# Homo sapiens IGHV6-1 (Immunoglobulin heavy variable 6-1) [A0A0B4J1U7]

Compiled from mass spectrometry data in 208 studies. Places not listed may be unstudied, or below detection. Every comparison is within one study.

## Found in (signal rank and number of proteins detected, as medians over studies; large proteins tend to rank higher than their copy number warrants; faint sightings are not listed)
- drain fluid	rank 59 of 1500 (1 study)
- meninges	rank 110 of 3100 (1 study)
- follicular fluid	rank 81 of 980 (1 study)
- synovial fluid	rank 68 of 310 (1 study)
- surgical drain fluid	rank 170 of 1700 (1 study)
- gingival crevicular fluid (Homo sapiens with microbial community)	rank 210 of 2500 (1 study)
- skull	rank 300 of 4200 (2 studies, 41 to 560)
- sputum	rank 210 of 1800 (3 studies, 69 to 330)
- blood serum	rank 94 of 360 (22 studies, middle half 82 to 110)
- blood plasma	rank 94 of 360 (51 studies, middle half 74 to 130)
- aqueous humor	rank 150 of 740 (6 studies, 130 to 180)
- seroma fluid	rank 79 of 210 (1 study)
- stool	rank 110 of 370 (1 study)
- feces	rank 140 of 610 (1 study)
- bile	rank 270 of 2000 (2 studies, 200 to 340)
- cord blood plasma	rank 83 of 150 (1 study)
- cerebrospinal fluid	rank 200 of 870 (15 studies, middle half 160 to 260)
- tear fluid	rank 370 of 2700 (6 studies, 110 to 980)
- gingival crevicular fluid	rank 230 of 880 (1 study)
- amniotic fluid	rank 330 of 1700 (2 studies, 160 to 490)
- lung	rank 770 of 8800 (3 studies, 710 to 2100)
- cerebrospinal fluid (Homo sapiens with Streptococcus pneumoniae)	rank 110 of 160 (1 study)
- wound fluid	rank 230 of 750 (1 study)
- skull bone marrow	rank 570 of 4300 (1 study)
- saliva	rank 250 of 750 (6 studies, 160 to 490)
- exhaled breath condensate	rank 160 of 270 (1 study)
- vertebra	rank 790 of 5700 (1 study)
- ocular surface	rank 430 of 1600 (1 study)
- pelvis	rank 790 of 5400 (1 study)
- dermal interstitial fluid	rank 330 of 900 (1 study)
- femoral artery	rank 700 of 3600 (1 study)
- urine	rank 450 of 1400 (4 studies, 94 to 540)
- skin	rank 840 of 4700 (5 studies, 700 to 3300)
- ovary	rank 580 of 2300 (1 study)
- sonicate fluid	rank 540 of 1900 (2 studies, 280 to 800)
- lymph node	rank 570 of 2000 (1 study)
- colon	rank 850 of 4400 (5 studies, 300 to 1700)
- uterine fluid	rank 640 of 2400 (1 study)
- colon goblet cells	rank 1200 of 6800 (1 study)
- tonsil	rank 720 of 2200 (1 study)
- colorectal tumor	rank 1700 of 10000 (1 study)
- feces (microbial community with Homo sapiens)	rank 690 of 1600 (1 study)
- ovarian tumor	rank 1500 of 7700 (2 studies, 1200 to 1900)
- oral squamous cell carcinoma	rank 1200 of 4600 (1 study)
- intervertebral disc	rank 690 of 1400 (1 study)
- myocardium	rank 1000 of 2800 (1 study)
- thoracic aorta	rank 1600 of 6800 (1 study)
- coronary artery	rank 580 of 880 (1 study)
- lung tumor	rank 1600 of 6800 (2 studies, 1300 to 2000)
- olfactory mucosa	rank 1200 of 3300 (1 study)
- carotid atherosclerotic plaque	rank 1100 of 3000 (2 studies, 1100 to 1200)
- lymph node perfusate	rank 800 of 1500 (1 study)
- anterior lens capsule	rank 1600 of 5500 (1 study)
- metastatic pancreatic ductal adenocarcinoma tumor	rank 1800 of 7000 (1 study)
- thrombus	rank 1000 of 2300 (1 study)
- blood	rank 1300 of 3400 (1 study)
- breast	rank 1400 of 3900 (2 studies, 1100 to 1700)
- synovial membrane	rank 2000 of 7000 (1 study)
- heart	rank 1600 of 4200 (1 study)
- liver metastasis	rank 2000 of 7000 (1 study)
- vertebra bone marrow	rank 1800 of 5400 (1 study)
- pelvis bone marrow	rank 1800 of 5500 (1 study)
- ovarian carcinoma	rank 1700 of 4400 (1 study)
- pancreatic tumor	rank 2400 of 8200 (2 studies, 1600 to 3100)
- rectal cancer	rank 1800 of 4000 (1 study)
- head and neck squamous cell carcinoma tumor	rank 2800 of 9200 (1 study)
- left ventricle	rank 2200 of 5800 (2 studies, 2000 to 2500)
- cerebral cortex	rank 2300 of 5500 (1 study)
- colon mucosa	rank 2400 of 4900 (1 study)
- melanoma	rank 2700 of 6100 (2 studies, 780 to 4500)
- intestine	rank 1800 of 2600 (1 study)
- interventricular septum	rank 2500 of 5400 (1 study)
- pancreas	rank 3100 of 6400 (3 studies, 1600 to 3200)
- right atrium	rank 3000 of 5200 (1 study)

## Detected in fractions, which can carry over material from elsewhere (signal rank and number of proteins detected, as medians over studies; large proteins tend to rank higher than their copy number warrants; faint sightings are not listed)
- saliva, extracellular vesicles	rank 140 of 1100 (1 study)
- blood plasma, extracellular vesicles	rank 120 of 770 (8 studies, middle half 95 to 180)
- blood serum, extracellular vesicles (Homo sapiens with Mycobacterium tuberculosis)	rank 97 of 390 (1 study)
- blood serum, extracellular vesicles	rank 120 of 580 (2 studies, 100 to 140)
- blood plasma, depleted of abundant proteins	rank 200 of 1600 (4 studies, 130 to 210)
- cerebrospinal fluid, bead-enriched fraction	rank 200 of 1500 (1 study)
- kidney machine perfusate, depleted of abundant proteins	rank 160 of 600 (1 study)
- urine, extracellular vesicles	rank 380 of 2800 (2 studies)
- blood serum, depleted of abundant proteins	rank 220 of 910 (2 studies, 180 to 260)
- amniotic fluid, extracellular vesicles	rank 530 of 3400 (2 studies, 380 to 680)

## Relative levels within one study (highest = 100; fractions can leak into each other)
- fractions of blood plasma: extracellular vesicles 100, whole 78

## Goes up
- autoimmune hepatitis vs metabolic dysfunction-associated steatotic liver disease, in liver tissue of adults: 1.5-fold (n=15)
- recipients 4 weeks after transplantation vs donors before transplantation, in urine of people in living kidney transplantation: 1.8-fold (n=23)
- reconditioning with whole blood vs decellularized, in tissue-engineered human veins: 5.5-fold (n=15)

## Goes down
- myelomeningocele vs healthy fetuses, in amniotic fluid supernatant from human fetal pregnancies: 3.3-fold (n=18)
- 7 days storage vs immediate processing, citrate tube, in large extracellular vesicles isolated from blood plasma of healthy adults: 20-fold (n=3)
- colorectal cancer tumor vs adjacent normal tissue, in colon tissue from colorectal cancer patients: 1.7-fold (n=45)

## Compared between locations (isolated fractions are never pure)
- EV-rich SEC fraction vs bulk protein SEC fraction, in Homo sapiens ascites: 6.8-fold lower (n=12)